Title: TG 64:14

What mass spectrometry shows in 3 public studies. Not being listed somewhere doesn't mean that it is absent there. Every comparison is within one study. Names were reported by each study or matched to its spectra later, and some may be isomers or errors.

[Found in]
  cerebral cortex (Mus musculus)	1 study
  blood serum (Mus musculus)	1 study

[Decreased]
  lauric acid-rich diet vs normal chow, both with vehicle — plasma of female mice with experimental autoimmune encephalomyelitis — 310× (n=9)